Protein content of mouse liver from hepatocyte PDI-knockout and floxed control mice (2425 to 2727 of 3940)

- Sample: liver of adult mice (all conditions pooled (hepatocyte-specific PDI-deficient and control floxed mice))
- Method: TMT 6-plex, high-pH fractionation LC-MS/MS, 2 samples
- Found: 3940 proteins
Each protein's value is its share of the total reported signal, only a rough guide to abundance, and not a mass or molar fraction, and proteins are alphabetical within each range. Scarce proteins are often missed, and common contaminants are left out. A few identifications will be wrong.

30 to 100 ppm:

| Gene name | Name |
| --- | --- |
| Aars2 | Alanine--tRNA ligase, mitochondrial |
| Abhd11 | sn-1-specific diacylglycerol lipase ABHD11 |
| Abhd15 | Protein ABHD15 |
| Abhd16a | Phosphatidylserine lipase ABHD16A |
| Abhd2 | Monoacylglycerol lipase ABHD2 |
| Acp1 | Low molecular weight phosphotyrosine protein phosphatase |
| Actr10 | Actin-related protein 10 |
| Acyp2 | Acylphosphatase-2 |
| Adck5 | Uncharacterized aarF domain-containing protein kinase 5 |
| Adprs | ADP-ribosylhydrolase ARH3 |
| Agt | Angiotensinogen |
| Ak4 | Adenylate kinase 4, mitochondrial |
| Akr1b8 | Aldose reductase-related protein 2 |
| Akt2 | RAC-beta serine/threonine-protein kinase |
| Ankmy2 | Ankyrin repeat and MYND domain-containing protein 2 |
| Apoa4 | Apolipoprotein A-IV |
| Arhgap25 | Rho GTPase-activating protein 25 |
| Arhgef7 | Rho guanine nucleotide exchange factor 7 |
| Arl8b | ADP-ribosylation factor-like protein 8B |
| Armc1 | Armadillo repeat-containing protein 1 |
| Armc10 | Armadillo repeat-containing protein 10 |
| Armt1 | Damage-control phosphatase ARMT1 |
| Arrb1 | Beta-arrestin-1 |
| Asrgl1 | Isoaspartyl peptidase/L-asparaginase |
| Atg16l1 | Autophagy-related protein 16-1 |
| Atp5if1 | ATPase inhibitor, mitochondrial |
| Atp6v1d | V-type proton ATPase subunit D |
| Atp6v1h | V-type proton ATPase subunit H |
| Bax | Apoptosis regulator BAX |
| Brap | BRCA1-associated protein |
| Brcc3 | Lys-63-specific deubiquitinase BRCC36 |
| C1qb | Complement C1q subcomponent subunit B |
| C8b | Complement component C8 beta chain |
| Capza1 | F-actin-capping protein subunit alpha-1 |
| Carhsp1 | Calcium-regulated heat stable protein 1 |
| Casc3 | Protein CASC3 |
| Cavin1 | Caveolae-associated protein 1 |
| Ccdc22 | Coiled-coil domain-containing protein 22 |
| Ccdc51 | Mitochondrial potassium channel |
| Cdc5l | Cell division cycle 5-like protein |
| Cdipt | CDP-diacylglycerol--inositol 3-phosphatidyltransferase |
| Cfi | Complement factor I |
| Chchd5 | Coiled-coil-helix-coiled-coil-helix domain-containing protein 5 |
| Chm | Rab proteins geranylgeranyltransferase component A 1 |
| Chmp1a | Charged multivesicular body protein 1a |
| Chmp4b | Charged multivesicular body protein 4b |
| Chmp5 | Charged multivesicular body protein 5 |
| Ciao3 | Cytosolic iron-sulfur assembly component 3 |
| Clip1 | CAP-Gly domain-containing linker protein 1 |
| Cnn3 | Calponin-3 |
| Cnot3 | CCR4-NOT transcription complex subunit 3 |
| Coa5 | Cytochrome c oxidase assembly factor 5 |
| Coa6 | Cytochrome c oxidase assembly factor 6 homolog |
| Commd10 | COMM domain-containing protein 10 |
| Copz1 | Coatomer subunit zeta-1 |
| Coq3 | Ubiquinone biosynthesis O-methyltransferase, mitochondrial |
| Cox15 | Heme A synthase COX15 |
| Cpped1 | Serine/threonine-protein phosphatase CPPED1 |
| Crip2 | Cysteine-rich protein 2 |
| Cryl1 | Lambda-crystallin homolog |
| Ctps2 | CTP synthase 2 |
| Dazap1 | DAZ-associated protein 1 |
| Dcn | Decorin |
| Dcps | m7GpppX diphosphatase |
| Dctn3 | Dynactin subunit 3 |
| Ddx18 | ATP-dependent RNA helicase DDX18 |
| Dhcr24 | Delta(24)-sterol reductase |
| Dhrs3 | Short-chain dehydrogenase/reductase 3 |
| Dhx58 | ATP-dependent RNA helicase DHX58 |
| Diaph2 | Protein diaphanous homolog 2 |
| Dmac2l | ATP synthase subunit s, mitochondrial |
| Dpp9 | Dipeptidyl peptidase 9 |
| Dr1 | Protein Dr1 |
| Ecsit | Evolutionarily conserved signaling intermediate in Toll pathway, mitochondrial |
| Eif4a2 | Eukaryotic initiation factor 4A-II |
| Eif4e | Eukaryotic translation initiation factor 4E |
| Eif4g3 | Eukaryotic translation initiation factor 4 gamma 3 |
| Emc2 | ER membrane protein complex subunit 2 |
| Entpd1 | Ectonucleoside triphosphate diphosphohydrolase 1 |
| Ero1a | ERO1-like protein alpha |
| Esyt1 | Extended synaptotagmin-1 |
| Exoc4 | Exocyst complex component 4 |
| Exosc10 | Exosome complex component 10 |
| Faf1 | FAS-associated factor 1 |
| Fam107b | Protein FAM107B |
| Fam3c | Protein FAM3C |
| Fastkd2 | FAST kinase domain-containing protein 2, mitochondrial |
| Fau | Ubiquitin-like FUBI-ribosomal protein eS30 fusion protein |
| Fbln1 | Fibulin-1 |
| Fcho2 | F-BAR domain only protein 2 |
| Fcsk | L-fucose kinase |
| Fkbp8 | Peptidyl-prolyl cis-trans isomerase FKBP8 |
| Fmr1 | Fragile X messenger ribonucleoprotein 1 |
| Fnbp1 | Formin-binding protein 1 |
| G3bp2 | Ras GTPase-activating protein-binding protein 2 |
| Gatad2b | Transcriptional repressor p66-beta |
| Gba1 | Lysosomal acid glucosylceramidase |
| Get3 | ATPase GET3 |
| Gfer | FAD-linked sulfhydryl oxidase ALR |
| Gfus | GDP-L-fucose synthase |
| Ggt5 | Glutathione hydrolase 5 proenzyme |
| Gng12 | Guanine nucleotide-binding protein G(I)/G(S)/G(O) subunit gamma-12 |
| Gnl1 | Guanine nucleotide-binding protein-like 1 |
| Gpat4 | Glycerol-3-phosphate acyltransferase 4 |
| Grsf1 | G-rich sequence factor 1 |
| Gsn | Gelsolin |
| Gtf2f2 | General transcription factor IIF subunit 2 |
| Gucy1a1 | Guanylate cyclase soluble subunit alpha-1 |
| Gyg1 | Glycogenin-1 |
| Hacd3 | Very-long-chain (3R)-3-hydroxyacyl-CoA dehydratase 3 |
| Hccs | Holocytochrome c-type synthase |
| Hdac1 | Histone deacetylase 1 |
| Hdac2 | Histone deacetylase 2 |
| Hdac6 | Protein deacetylase HDAC6 |
| Herc4 | Probable E3 ubiquitin-protein ligase HERC4 |
| Herc6 | E3 ISG15--protein ligase Herc6 |
| Hint3 | Adenosine 5'-monophosphoramidase HINT3 |
| Hnf4a | Hepatocyte nuclear factor 4-alpha |
| Htatsf1 | 17S U2 SnRNP complex component HTATSF1 |
| Hypk | Huntingtin-interacting protein K |
| Ifit1 | Antiviral innate immune response effector IFIT1 |
| Igkc | Immunoglobulin kappa constant |
| Ilf3 | Interleukin enhancer-binding factor 3 |
| Irf3 | Interferon regulatory factor 3 |
| Isg15 | Ubiquitin-like protein ISG15 |
| Itpr3 | Inositol 1,4,5-trisphosphate-gated calcium channel ITPR3 |
| Itsn1 | Intersectin-1 |
| Kank2 | KN motif and ankyrin repeat domain-containing protein 2 |
| Kdm1a | Lysine-specific histone demethylase 1A |
| Krt19 | Keratin, type I cytoskeletal 19 |
| Lamb1 | Laminin subunit beta-1 |
| Lcn2 | Neutrophil gelatinase-associated lipocalin |
| Lrrfip2 | Leucine-rich repeat flightless-interacting protein 2 |
| Lsg1 | Large subunit GTPase 1 homolog |
| Ltf | Lactotransferrin |
| Lyar | Cell growth-regulating nucleolar protein |
| Magohb/Magoh | Protein mago nashi homolog 2 |
| Magt1 | Dolichyl-diphosphooligosaccharide--protein glycosyltransferase subunit MAGT1 |
| Maoa | Amine oxidase [flavin-containing] A |
| Map1s | Microtubule-associated protein 1S |
| Map2k3 | Dual specificity mitogen-activated protein kinase kinase 3 |
| Mapk3 | Mitogen-activated protein kinase 3 |
| Mapre1 | Microtubule-associated protein RP/EB family member 1 |
| Marchf5 | E3 ubiquitin-protein ligase MARCHF5 |
| Marcksl1 | MARCKS-related protein |
| Mbd2 | Methyl-CpG-binding domain protein 2 |
| Mcat | Malonyl-CoA-acyl carrier protein transacylase, mitochondrial |
| Mcts1 | Malignant T-cell-amplified sequence 1 |
| Mcu | Calcium uniporter protein, mitochondrial |
| Mettl13 | eEF1A lysine and N-terminal methyltransferase |
| Mfap1 | Microfibrillar-associated protein 1 |
| Mff | Mitochondrial fission factor |
| Mink1 | Misshapen-like kinase 1 |
| Mlkl | Mixed lineage kinase domain-like protein |
| Mrpl1 | Large ribosomal subunit protein uL1m |
| Mrpl3 | Large ribosomal subunit protein uL3m |
| Mrpl30 | Large ribosomal subunit protein uL30m |
| Mrpl39 | Large ribosomal subunit protein mL39 |
| Mrpl46 | Large ribosomal subunit protein mL46 |
| Mrpl50 | Large ribosomal subunit protein mL50 |
| Mrps10 | Small ribosomal subunit protein uS10m |
| Mrps23 | Small ribosomal subunit protein mS23 |
| Mt-Cyb | Cytochrome b |
| Mtap | S-methyl-5'-thioadenosine phosphorylase |
| Mtif2 | Translation initiation factor IF-2, mitochondrial |
| Myo9b | Unconventional myosin-IXb |
| Nagk | N-acetyl-D-glucosamine kinase |
| Ndst1 | Bifunctional heparan sulfate N-deacetylase/N-sulfotransferase 1 |
| Ndufb4 | NADH dehydrogenase [ubiquinone] 1 beta subcomplex subunit 4 |
| Ndufb8 | NADH dehydrogenase [ubiquinone] 1 beta subcomplex subunit 8, mitochondrial |
| Ndufv3 | NADH dehydrogenase [ubiquinone] flavoprotein 3, mitochondrial |
| Nfkb2 | Nuclear factor NF-kappa-B p100 subunit |
| Nfu1 | NFU1 iron-sulfur cluster scaffold homolog, mitochondrial |
| Nudt21 | Cleavage and polyadenylation specificity factor subunit 5 |
| Nudt8 | Mitochondrial coenzyme A diphosphatase NUDT8 |
| Nufip2 | FMR1-interacting protein NUFIP2 |
| Oxr1 | Oxidation resistance protein 1 |
| Pafah1b1 | Platelet-activating factor acetylhydrolase IB subunit beta |
| Pald1 | Paladin |
| Palmd | Palmdelphin |
| Pam16 | Mitochondrial import inner membrane translocase subunit TIM16 |
| Parl | Presenilin-associated rhomboid-like protein, mitochondrial |
| Parn | Poly(A)-specific ribonuclease PARN |
| Parp12 | Protein mono-ADP-ribosyltransferase PARP12 |
| Pcbd2 | Pterin-4-alpha-carbinolamine dehydratase 2 |
| Pcid2 | PCI domain-containing protein 2 |
| Pcm1 | Pericentriolar material 1 protein |
| Pcnp | PEST proteolytic signal-containing nuclear protein |
| Pdap1 | 28 kDa heat- and acid-stable phosphoprotein |
| Pdcd5 | Programmed cell death protein 5 |
| Pes1 | Pescadillo homolog |
| Pex26 | Peroxisome assembly protein 26 |
| Pex7 | Peroxisomal targeting signal 2 receptor |
| Pfdn1 | Prefoldin subunit 1 |
| Pfdn5 | Prefoldin subunit 5 |
| Pgm3 | Phosphoacetylglucosamine mutase |
| Pgrmc2 | Membrane-associated progesterone receptor component 2 |
| Phkg2 | Phosphorylase b kinase gamma catalytic chain, liver/testis isoform |
| Phykpl | 5-phosphohydroxy-L-lysine phospho-lyase |
| Pik3c3 | Phosphatidylinositol 3-kinase catalytic subunit type 3 |
| Pitpnc1 | Cytoplasmic phosphatidylinositol transfer protein 1 |
| Plcg1 | 1-phosphatidylinositol 4,5-bisphosphate phosphodiesterase gamma-1 |
| Plod3 | Multifunctional procollagen lysine hydroxylase and glycosyltransferase LH3 |
| Plxnb1 | Plexin-B1 |
| Pnkp | Bifunctional polynucleotide phosphatase/kinase |
| Pofut2 | GDP-fucose protein O-fucosyltransferase 2 |
| Polr2b | DNA-directed RNA polymerase II subunit RPB2 |
| Polr2c | DNA-directed RNA polymerase II subunit RPB3 |
| Polr2d | DNA-directed RNA polymerase II subunit RPB4 |
| Pon2 | Serum paraoxonase/arylesterase 2 |
| Ppcs | Phosphopantothenate--cysteine ligase |
| Ppm1f | Protein phosphatase 1F |
| Ppox | Protoporphyrinogen oxidase |
| Ppp1cb | Serine/threonine-protein phosphatase PP1-beta catalytic subunit |
| Ppp1r12c | Protein phosphatase 1 regulatory subunit 12C |
| Prkaa2 | 5'-AMP-activated protein kinase catalytic subunit alpha-2 |
| Psme3ip1 | PSME3-interacting protein |
| Ptpmt1 | Phosphatidylglycerophosphatase and protein-tyrosine phosphatase 1 |
| Ptpn11 | Tyrosine-protein phosphatase non-receptor type 11 |
| Pym1 | Partner of Y14 and mago |
| Rbm17 | Splicing factor 45 |
| Rbp4 | Retinol-binding protein 4 |
| Rbpms | RNA-binding protein with multiple splicing |
| Retreg3 | Reticulophagy regulator 3 |
| Rex1bd | Required for excision 1-B domain-containing protein |
| Rnase4 | Ribonuclease 4 |
| Rnf141 | RING finger protein 141 |
| Rpl24 | Large ribosomal subunit protein eL24 |
| Rpl29 | Large ribosomal subunit protein eL29 |
| Rpl35 | Large ribosomal subunit protein uL29 |
| Rprd1b | Regulation of nuclear pre-mRNA domain-containing protein 1B |
| Rps29 | Small ribosomal subunit protein uS14 |
| Rps6kb2 | Ribosomal protein S6 kinase beta-2 |
| Rras | Ras-related protein R-Ras |
| Rsl1d1 | Ribosomal L1 domain-containing protein 1 |
| Rtf1 | RNA polymerase-associated protein RTF1 homolog |
| Scamp3 | Secretory carrier-associated membrane protein 3 |
| Scyl2 | SCY1-like protein 2 |
| Sec11a | Signal peptidase complex catalytic subunit SEC11A |
| Serf2/Serf1 | Small EDRK-rich factor 2 |
| Serpind1 | Heparin cofactor 2 |
| Sh3glb1 | Endophilin-B1 |
| Shroom2 | Protein Shroom2 |
| Slc25a16 | Solute carrier family 25 member 16 |
| Smap1 | Stromal membrane-associated protein 1 |
| Smarca2 | SWI/SNF-related matrix-associated actin-dependent regulator of chromatin subfamily A member 2 |
| Smco4 | Single-pass membrane and coiled-coil domain-containing protein 4 |
| Snrpb2 | U2 small nuclear ribonucleoprotein B'' |
| Snta1 | Alpha-1-syntrophin |
| Snw1 | SNW domain-containing protein 1 |
| Snx1 | Sorting nexin-1 |
| Snx4 | Sorting nexin-4 |
| Son | Protein SON |
| Spcs1 | Signal peptidase complex subunit 1 |
| Spryd4 | SPRY domain-containing protein 4 |
| Sptlc2 | Serine palmitoyltransferase 2 |
| Sra1 | Steroid receptor RNA activator 1 |
| Srsf3 | Serine/arginine-rich splicing factor 3 |
| Srsf5 | Serine/arginine-rich splicing factor 5 |
| St3gal5 | Lactosylceramide alpha-2,3-sialyltransferase |
| Stab1 | Stabilin-1 |
| Stau1 | Double-stranded RNA-binding protein Staufen homolog 1 |
| Steap3 | Metalloreductase STEAP3 |
| Stmn1 | Stathmin |
| Stxbp3 | Syntaxin-binding protein 3 |
| Sumo1 | Small ubiquitin-related modifier 1 |
| Syap1 | Synapse-associated protein 1 |
| Synj2bp | Synaptojanin-2-binding protein |
| Tango2 | Transport and Golgi organization 2 homolog |
| Tatdn1 | Deoxyribonuclease TATDN1 |
| Tbc1d15 | TBC1 domain family member 15 |
| Tbl1x | F-box-like/WD repeat-containing protein TBL1X |
| Tex2 | Testis-expressed protein 2 |
| Tigar | Fructose-2,6-bisphosphatase TIGAR |
| Tjp3 | Tight junction protein ZO-3 |
| Tlcd4 | TLC domain-containing protein 4 |
| Tmco1 | Calcium load-activated calcium channel |
| Tmed2 | Transmembrane emp24 domain-containing protein 2 |
| Tmem19 | Transmembrane protein 19 |
| Tmem33 | Transmembrane protein 33 |
| Tmem97 | Sigma intracellular receptor 2 |
| Tmx2 | Thioredoxin-related transmembrane protein 2 |
| Tor1aip2 | Torsin-1A-interacting protein 2 |
| Tra2b | Transformer-2 protein homolog beta |
| Trex1 | Three-prime repair exonuclease 1 |
| Trmt112 | Multifunctional methyltransferase subunit TRM112-like protein |
| Trpc4/Trpc5 | Short transient receptor potential channel 4 |
| Tstd3 | Thiosulfate sulfurtransferase/rhodanese-like domain-containing protein 3 |
| Ttr | Transthyretin |
| Tubb6 | Tubulin beta-6 chain |
| Txlna | Alpha-taxilin |
| Txnrd3 | Thioredoxin reductase 3 |
| Ube2r2 | Ubiquitin-conjugating enzyme E2 R2 |
| Ube2z | Ubiquitin-conjugating enzyme E2 Z |
| Ubqln1 | Ubiquilin-1 |
| Ubxn1 | UBX domain-containing protein 1 |
| Upb1 | Beta-ureidopropionase |
| Vac14 | Protein VAC14 homolog |
| Vps26a | Vacuolar protein sorting-associated protein 26A |
| Wdr12 | Ribosome biogenesis protein WDR12 |
| Yy2/Yy1 | Transcription factor YY2 |
| Zbp1 | Z-DNA-binding protein 1 |
| Zfyve1 | Zinc finger FYVE domain-containing protein 1 |